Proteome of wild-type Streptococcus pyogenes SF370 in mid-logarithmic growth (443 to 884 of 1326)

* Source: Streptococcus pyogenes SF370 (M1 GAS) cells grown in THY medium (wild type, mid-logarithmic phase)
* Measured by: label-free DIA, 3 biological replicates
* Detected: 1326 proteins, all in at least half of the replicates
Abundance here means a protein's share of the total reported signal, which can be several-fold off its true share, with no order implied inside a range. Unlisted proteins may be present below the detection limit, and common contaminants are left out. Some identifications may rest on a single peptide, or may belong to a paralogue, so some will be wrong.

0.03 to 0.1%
* aapA
* accA
* accD (Acetyl-coenzyme A carboxylase carboxyl transferase subunit beta)
* adcR
* adk (Adenylate kinase)
* alr (Alanine racemase)
* asnA (Aspartate--ammonia ligase)
* cca (CCA-adding enzyme)
* ccpA
* cdsA
* cinA (Putative competence-damage inducible protein)
* exoA
* fmt (Methionyl-tRNA formyltransferase)
* folC.2
* folP (Dihydropteroate synthase)
* gldA
* gor
* gyrA (DNA gyrase subunit A)
* hemN
* hisS (Histidine--tRNA ligase)
* holB
* hprK (HPr kinase/phosphorylase)
* hsdM
* hsdS
* lacD2 (Tagatose 1,6-diphosphate aldolase 2)
* lmrP
* luxS (S-ribosylhomocysteine lyase)
* mecA (Adapter protein MecA)
* metN (Methionine import ATP-binding protein MetN)
* mnmE (tRNA modification GTPase MnmE)
* murB (UDP-N-acetylenolpyruvoylglucosamine reductase)
* murE (UDP-N-acetylmuramoyl-L-alanyl-D-glutamate--L-lysine ligase)
* oppD
* pabB
* pflC
* potA (Spermidine/putrescine import ATP-binding protein PotA)
* potD
* prfC (Peptide chain release factor 3)
* prgA
* pstB2 (Phosphate import ATP-binding protein PstB 2)
* purE
* pyrC (Dihydroorotase)
* pyrD (Putative dihydroorotate dehydrogenase A (fumarate))
* pyrH (Uridylate kinase)
* rex (Redox-sensing transcriptional repressor Rex)
* ropB
* rpmB (Large ribosomal subunit protein bL28)
* rpoY (DNA-directed RNA polymerase subunit epsilon)
* rpsI (Small ribosomal subunit protein uS9)
* secA (Protein translocase subunit SecA)
* sipC
* SPy_0041 (Acyltransferase)
* SPy_0121 (Deoxyguanosine kinase/deoxyadenosine kinase(I) subunit)
* SPy_0127 (Signal peptidase I)
* SPy_0145 (Translation initiation inhibitor)
* SPy_0158 (Toxic anion resistance protein)
* SPy_0237 (carbonic anhydrase)
* SPy_0238 (HTH DNA-binding protein)
* SPy_0260 (Uncharacterized protein)
* SPy_0285 (Probable ABC transporter ATP-binding protein SPy_0285/M5005_Spy0242)
* SPy_0290 (Iron-sulfur cluster assembly protein SufB)
* SPy_0334 (DUF177 domain-containing protein)
* SPy_0358 (Uncharacterized membrane protein SPy_0358/M5005_Spy0301)
* SPy_0362 (dITP/XTP pyrophosphatase)
* SPy_0408
* SPy_0442 (Glycerol-3-phosphate transporter)
* SPy_0470 (67 kDa Myosin-crossreactive streptococcal antigen)
* SPy_0598 (Phosphoglycerate mutase)
* SPy_0599 (Cys-tRNA(Pro)/Cys-tRNA(Cys) deacylase)
* SPy_0617 (Sugar-phosphatase)
* SPy_0621 (HD/PDEase domain-containing protein)
* SPy_0652 (Nucleotide-binding protein SPy_0652/M5005_Spy0539)
* SPy_0726 (Uncharacterized protein)
* SPy_0770 (Salt-stress induced protein)
* SPy_0773 (Putative hemin import ATP-binding protein HrtA)
* SPy_0778 (ABC transporter (Substrate-binding protein))
* SPy_0800 (Pore-forming peptide)
* SPy_0802 (LysM domain-containing protein)
* SPy_0824 (Capsular polysaccharide biosynthesis protein)
* SPy_0837 (ABC transporter (ATP-binding protein))
* SPy_0838 (ABC transporter (ATP-binding protein))
* SPy_0841
* SPy_0853 (Transcriptional repressor)
* SPy_0865 (DegV domain-containing protein SPy_0865/M5005_Spy0672)
* SPy_0925 (Oxidoreductase)
* SPy_0948 (Conserved hypothetical protein CHP02391 domain-containing protein)
* SPy_1011 (Permease)
* SPy_1066 (Uncharacterized protein)
* SPy_1115 (SGNH hydrolase-type esterase domain-containing protein)
* SPy_1119 (Uncharacterized protein)
* SPy_1124 (CYTH domain-containing protein)
* SPy_1225 (Sugar ABC transporter (Permease protein))
* SPy_1227 (Sugar ABC transporter (ATP-binding protein))
* SPy_1274 (Amino acid ABC transporter, periplasmic amino acid-binding protein)
* SPy_1287 (ABC transporter (Permease))
* SPy_1346 (Uncharacterized RNA methyltransferase SPy_1346/M5005_Spy1098)
* SPy_1419 (Integral membrane protein)
* SPy_1427 (Transcriptional regulator)
* SPy_1434 (Heavy metal-transporting ATPase)
* SPy_1493 (DegV domain-containing protein SPy_1493/M5005_Spy1226)
* SPy_1605 (Two-component responsible histidine kinase)
* SPy_1644 (THUMP domain-containing protein)
* SPy_1647 (UPF0398 protein SPy_1647/M5005_Spy1353)
* SPy_1673 (Uncharacterized protein)
* SPy_1674 (ABC transporter (ATP-binding protein))
* SPy_1681 (NADH peroxidase)
* SPy_1733 (Transcription regulator)
* SPy_1850 (Esterase)
* SPy_1857 (Transcriptional regulatory protein)
* SPy_1878 (Transcriptional regulator)
* SPy_1892 (Serine aminopeptidase S33 domain-containing protein)
* SPy_1937 (NYN domain-containing protein)
* SPy_1939 (Uncharacterized protein)
* SPy_1959 (NADPH-dependent FMN reductase-like domain-containing protein)
* SPy_1984 (Putative NrdI-like protein)
* SPy_2005 (UPF0337 protein SPy_2005/M5005_Spy1709)
* SPy_2032 (ATP-binding cassette transporter-like protein)
* SPy_2113 (Putative pre-16S rRNA nuclease)
* SPy_2125 (Repressor protein-phage associated)
* SPy_2197 (DUF4115 domain-containing protein)
* SPy_2198 (Zinc protease)
* SPy_2203 (Uncharacterized protein)
* srtE
* srtK
* tadA (tRNA-specific adenosine deaminase)
* tgt (Queuine tRNA-ribosyltransferase)
* thiI (Probable tRNA sulfurtransferase)
* trmFO (Methylenetetrahydrofolate--tRNA-(uracil-5-)-methyltransferase TrmFO)
* tsaD (tRNA N6-adenosine threonylcarbamoyltransferase)
* uvrB (UvrABC system protein B)
* ybeY (Endoribonuclease YbeY)

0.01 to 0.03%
* acpS (Holo-[acyl-carrier-protein] synthase)
* addA (ATP-dependent helicase/nuclease subunit A)
* agaS
* argR1 (Arginine regulator)
* argR2 (Arginine repressor)
* aroA (3-phosphoshikimate 1-carboxyvinyltransferase)
* aroE (Shikimate dehydrogenase (NADP(+)))
* asnB
* atoA
* atoB
* atpH (ATP synthase subunit delta)
* braB
* cfa
* citC
* citG (Probable 2-(5''-triphosphoribosyl)-3'-dephosphocoenzyme-A synthase)
* clpC
* clpP (ATP-dependent Clp protease proteolytic subunit)
* coaA (Pantothenate kinase)
* copA
* cpsY
* cspA (Major cold shock protein)
* ctsR
* dltD
* dnaA (Chromosomal replication initiator protein DnaA)
* dnaI
* dnaX
* dppA
* dppD
* dtd (D-aminoacyl-tRNA deacylase)
* ecfA1 (Energy-coupling factor transporter ATP-binding protein EcfA1)
* estA
* fhs1 (Formate--tetrahydrofolate ligase 1)
* fms
* folC.1
* folD (Bifunctional protein FolD)
* folK (2-amino-4-hydroxy-6-hydroxymethyldihydropteridine pyrophosphokinase)
* fps
* ftsE
* gatC (Glutamyl-tRNA(Gln) amidotransferase subunit C)
* glgP
* grab
* grpE (Protein GrpE)
* hemK
* hit
* hlyX
* htpX (Protease HtpX homolog)
* infB (Translation initiation factor IF-2)
* lacA2 (Galactose-6-phosphate isomerase subunit LacA 2)
* lacR.1
* lgt (Phosphatidylglycerol--prolipoprotein diacylglyceryl transferase)
* ligA (DNA ligase)
* lipL
* metK1 (Uncharacterized protein SPy_0538/M5005_Spy0445)
* mf
* mf2
* mga
* miaA (tRNA dimethylallyltransferase)
* mipB
* mnmA (tRNA-specific 2-thiouridylase MnmA)
* mraY (Phospho-N-acetylmuramoyl-pentapeptide-transferase)
* mreA
* msrA (Peptide methionine sulfoxide reductase MsrA)
* msrB (Peptide methionine sulfoxide reductase MsrB)
* murF
* murG (UDP-N-acetylglucosamine--N-acetylmuramyl-(pentapeptide) pyrophosphoryl-undecaprenol N-acetylglucosamine transferase)
* murI (Glutamate racemase)
* mutL (DNA mismatch repair protein MutL)
* mutM (Formamidopyrimidine-DNA glycosylase)
* mutS (DNA mismatch repair protein MutS)
* mutT
* mutX
* mvaD
* mvaK1
* mvaK2
* nadD (Probable nicotinate-nucleotide adenylyltransferase)
* nadK (NAD kinase)
* nrdE.1
* nrdF.1
* nrdG
* ntpK
* oppB
* oppC
* opuAA
* parC (DNA topoisomerase 4 subunit A)
* parE
* pbp1b
* pcp (Pyrrolidone-carboxylate peptidase)
* pcrA
* pflD
* phoH
* phr
* plsX (Phosphate acyltransferase)
* plsY (Glycerol-3-phosphate acyltransferase)
* polC (DNA polymerase III PolC-type)
* ppc (Phosphoenolpyruvate carboxylase)
* psr
* purF
* purK
* purM (Phosphoribosylformylglycinamidine cyclo-ligase)
* purN
* pvaA (Pneumococcal vaccine antigen A homolog)
* pyrB (Aspartate carbamoyltransferase catalytic subunit)
* pyrF (Orotidine 5'-phosphate decarboxylase)
* queH (Epoxyqueuosine reductase QueH)
* recJ
* recN
* recR (Recombination protein RecR)
* rexB (ATP-dependent helicase/deoxyribonuclease subunit B)
* rgpDc
* rgpEc
* rgpFc
* rlmN (Probable dual-specificity RNA methyltransferase RlmN)
* rnmV
* rnpA (Ribonuclease P protein component)
* rnz (Ribonuclease Z)
* rpiA (Ribose-5-phosphate isomerase A)
* rpsZ (Small ribosomal subunit protein uS14B)
* rsgA (Small ribosomal subunit biogenesis GTPase RsgA)
* rsmA (Ribosomal RNA small subunit methyltransferase A)
* rsmI (Ribosomal RNA small subunit methyltransferase I)
* ruvB (Holliday junction branch migration complex subunit RuvB)
* sagC
* scrA
* scrB
* scrK
* sepF (Cell division protein SepF)
* smc
* speI
* spf
* spoJ
* SPy_0025 (Phosphoribosylformylglycinamidine synthase II)
* SPy_0039 (protein-tyrosine-phosphatase)
* SPy_0108 (DNA methylase adenine-specific domain-containing protein)
* SPy_0122 (tRNA-dihydrouridine synthase)
* SPy_0130 (Streptococcal pilin isopeptide linkage domain-containing protein)
* SPy_0144 (DNA-binding protein)
* SPy_0146 (Regulatory protein)
* SPy_0186 (CoA-binding domain-containing protein)
* SPy_0189 (Phosphoadenosine phosphosulphate reductase domain-containing protein)
* SPy_0190 (ParB-like N-terminal domain-containing protein)
* SPy_0201 (Integral membrane protein)
* SPy_0229 (ABC transporter, ATP-binding protein)
* SPy_0230 (ABC transporter (ATP-binding protein))
* SPy_0245 (Response regulator)
* SPy_0266 (DNA recombination protein RmuC)
* SPy_0276 (Amino acid ABC transporter (ATP-binding protein))
* SPy_0277 (Glutamine-binding periplasmic protein)
* SPy_0278 (DUF2207 domain-containing protein)
* SPy_0306 (CP-type G domain-containing protein)
* SPy_0321 (ABC transporter (Permease protein))
* SPy_0348
* SPy_0363 (Phosphoesterase)
* SPy_0369 (Pseudouridine synthase)
* SPy_0371 (Putative tRNA (cytidine(34)-2'-O)-methyltransferase)
* SPy_0377 (SAM-dependent methyltransferase)
* SPy_0397 (UPF0298 protein SPy_0397/M5005_Spy0329)
* SPy_0400 (DNA polymerase III delta' subunit)
* SPy_0440 (Dehydrogenease / oxidoreductase)
* SPy_0441 (NAD-dependent oxidoreductase)
* SPy_0450 (Manganese transport regulator)
* SPy_0464 (S1 motif domain-containing protein)
* SPy_0469 (42 kDa protein)
* SPy_0472 (Uracil-DNA glycosylase-like domain-containing protein)
* SPy_0500 (Helicase HerA-like C-terminal domain-containing protein)
* SPy_0510 (Sugar transferase)
* SPy_0515 (Sugar transferase)
* SPy_0516 (Glucosyl transferase)
* SPy_0540 (Glucosyl-3-phosphoglycerate synthase)
* SPy_0552 (Plasmid stabilization system toxin protein)
* SPy_0575 (Phosphate ABC transporter substrate-binding protein)
* SPy_0577 (Uncharacterized protein)
* SPy_0583 (Phage shock protein PspC N-terminal domain-containing protein)
* SPy_0600 (Thiamine transporter)
* SPy_0622 (DUF1934 domain-containing protein)
* SPy_0653 (Putative gluconeogenesis factor)
* SPy_0657 (CI-like repressor, phage associated)
* SPy_0684 (Uncharacterized protein)
* SPy_0705 (Phage protein)
* SPy_0715 (Transcriptional regulator (GntR family))
* SPy_0723 (Transposase)
* SPy_0729 (DUF1694 domain-containing protein)
* SPy_0752 (DAGKc domain-containing protein)
* SPy_0772 (Putative hemin transport system permease protein HrtB)
* SPy_0775 (Neutral zinc metallopeptidase)
* SPy_0793 (Sulfatase N-terminal domain-containing protein)
* SPy_0796 (DUF2304 domain-containing protein)
* SPy_0798 (DUF2142 domain-containing protein)
* SPy_0807 (Sulfatase N-terminal domain-containing protein)
* SPy_0816 (Iron-sulfur cofactor synthesis protein)
* SPy_0821 (Ribosomal processing cysteine protease Prp)
* SPy_0827 (Pseudouridine synthase)
* SPy_0844 (Pyridoxamine 5'-phosphate oxidase N-terminal domain-containing protein)
* SPy_0850 (Ferredoxin--NADP reductase)
* SPy_0851 (Probable regulatory protein)
* SPy_0864 (Uncharacterized protein)
* SPy_0867 (ABC transporter (ATP-binding protein))
* SPy_0873 (RelA/SpoT domain-containing protein)
* SPy_0899 (Uncharacterized protein)
* SPy_0922
* SPy_0923 (Cystathionine beta-lyase)
* SPy_0928 (DnaB/C C-terminal domain-containing protein)
* SPy_0932 (Oxidoreductase)
* SPy_0939 (Repressor protein-phage associated)
* SPy_0968 (Phage protein)
* SPy_1019 (ABC transporter (ATP-binding protein))
* SPy_1034
* SPy_1039 (Acetyltransferase GNAT Family)
* SPy_1056 (UPF0324 membrane protein SPy_1056/M5005_Spy0779)
* SPy_1057 (PTS EIIA type-4 domain-containing protein)
* SPy_1113 (Class B acid phosphatase)
* SPy_1117 (Permease)
* SPy_1122 (cysteine desulfurase)
* SPy_1133 (ABC-type quaternary amine transporter)
* SPy_1143 (L-threonylcarbamoyladenylate synthase)
* SPy_1144 (N-acetyltransferase domain-containing protein)
* SPy_1148 (ABC transporter (ATP-binding protein))
* SPy_1149 (ABC transporter (ATP-binding protein))
* SPy_1154 (Sortase)
* SPy_1176 (Methylmalonyl-CoA decarboxylase, gamma-subunit)
* SPy_1193 (PASTA domain-containing protein)
* SPy_1206 (ABC transporter (ATP-binding protein))
* SPy_1212 (Cardiolipin synthase)
* SPy_1223 (Integral membrane protein)
* SPy_1237 (Response regulator)
* SPy_1247 (Myo-inositol-1(Or 4)-monophosphatase)
* SPy_1248 (UPF0223 protein SPy_1248/M5005_Spy0958)
* SPy_1252 (Serine/threonine-protein kinase MRCK beta)
* SPy_1253 (Putative aromatic acid exporter C-terminal domain-containing protein)
* SPy_1259 (Transcriptional regulator)
* SPy_1264 (Alkaline shock response membrane anchor protein AmaP)
* SPy_1270 (Amino acid symporter)
* SPy_1277 (PhnA protein)
* SPy_1285 (Transcriptional regulator (GntR family))
* SPy_1288 (TVP38/TMEM64 family membrane protein)
* SPy_1339 (Fluoroacetyl-CoA-specific thioesterase-like domain-containing protein)
* SPy_1365 (GAF domain-containing protein)
* SPy_1370 (Deacetylase)
* SPy_1384 (CAAX prenyl protease 2/Lysostaphin resistance protein A-like domain-containing protein)
* SPy_1486 (Repressor-phage associated)
* SPy_1492 (SGNH hydrolase-type esterase domain-containing protein)
* SPy_1496
* SPy_1503 (Phosphoglucomutase)
* SPy_1534 (Transcriptional regulator)
* SPy_1536 (Endopeptidase La)
* SPy_1538 (Type II DNA modification methyltransferase)
* SPy_1543 (Arginine/ornithine antiporter)
* SPy_1556 (Two-component response regulator)
* SPy_1566 (pre-crRNA processing endonuclease)
* SPy_1572 (Aldose 1-epimerase)
* SPy_1576 (Chorismate mutase)
* SPy_1580 (Acetate kinase)
* SPy_1617 (Xaa-Pro dipeptidase)
* SPy_1657 (Amino acid ABC transport system (ATP-binding protein))
* SPy_1659
* SPy_1691 (Isoprenylcysteine carboxyl methyltransferase (ICMT) family protein)
* SPy_1693 (Reductase / dehydrogenase)
* SPy_1698 (DegV domain-containing protein SPy_1698/M5005_Spy1391)
* SPy_1722 (Ribosomal protein)
* SPy_1723 (YlxR domain-containing protein)
* SPy_1727 (Aminoglycoside phosphotransferase domain-containing protein)
* SPy_1728 (ABC transporter (Permease))
* SPy_1755 (Transcriptional regulator (MarR family))
* SPy_1766 (Phosphoglycerate mutase)
* SPy_1781 (Hydrolase)
* SPy_1783 (ABC transporter (Permease))
* SPy_1784 (ABC transporter (ATP-binding protein))
* SPy_1840 (Hypothetical protei)
* SPy_1844
* SPy_1873 ([Ribosomal protein bS18]-alanine N-acetyltransferase)
* SPy_1874 (Glycoprotein endopeptidase)
* SPy_1876
* SPy_1898 (UPF0340 protein SPy_1898/M5005_Spy1614)
* SPy_1926 (DNA-damage-inducible protein J)
* SPy_1927 (Uncharacterized protein)
* SPy_1945 (Uncharacterized protein)
* SPy_1960 (Transcriptional regulator (MarR family))
* SPy_1968 (Preprotein translocase subunit YajC)
* SPy_1971 (Uncharacterized protein)
* SPy_1989 (DUF3013 domain-containing protein)
* SPy_1992 (Replication-associated recombination protein A)
* SPy_2023 (Immunogenic protein)
* SPy_2027 (Transcriptional regulatory protein DltR)
* SPy_2031 (ABC transporter (ATP-binding protein))
* SPy_2034 (DUF4298 domain-containing protein)
* SPy_2097 (PTS system sucrose-specific EIIBCA component)
* SPy_2107 (Oxidoreductase)
* SPy_2111 (DUF2079 domain-containing protein)
* SPy_2152 (Bacteriocin)
* SPy_2154 (DUF2179 domain-containing protein)
* SPy_2170 (Nudix hydrolase domain-containing protein)
* SPy_2174 (DUF4097 domain-containing protein)
* SPy_2176 (ABC-2 type transporter transmembrane domain-containing protein)
* SPy_2177 (Transcriptional regulator (TetR/AcrR family))
* SPy_2184 (Cyclic-di-AMP phosphodiesterase)
* srtF (Lantibiotic transport ATP-binding protein SrtF)
* sstT (Serine/threonine transporter SstT)
* tdk (Thymidine kinase)
* thiD
* topA
* trmD (tRNA (guanine-N(1)-)-methyltransferase)
* trpG
* truB (tRNA pseudouridine synthase B)
* uppP (Undecaprenyl-diphosphatase)
* uppS (Isoprenyl transferase)
* uvrA (UvrABC system protein A)
* uvrC (UvrABC system protein C)
* vicK
* vicX
* xseA (Exodeoxyribonuclease 7 large subunit)
* yabA (Replication initiation control protein YabA)
* yidC2 (Membrane protein insertase YidC 2)